Title: Phlpp1 – PH domain leucine-rich repeat protein phosphatase 1 in Rattus norvegicus

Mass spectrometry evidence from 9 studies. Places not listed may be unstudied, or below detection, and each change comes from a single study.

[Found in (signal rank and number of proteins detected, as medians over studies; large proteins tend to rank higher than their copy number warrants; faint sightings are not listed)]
lateral septum; rank 2100 of 3800 (1 study)
hippocampus; rank 3800 of 8000 (3 studies, 3500 to 4600)
spinal cord; rank 3400 of 6200 (3 studies, 1500 to 4300)
frontal cortex; rank 3700 of 6700 (1 study)
INS-1E cells; rank 6000 of 10000 (1 study)

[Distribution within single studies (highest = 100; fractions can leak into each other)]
fractions of INS-1E cells: cytoplasm 100, whole 28, membranes 13

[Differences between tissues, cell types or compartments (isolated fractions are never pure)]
Rattus norvegicus INS-1E cells; cytoplasm vs total lysate: 2.8× higher (n=3)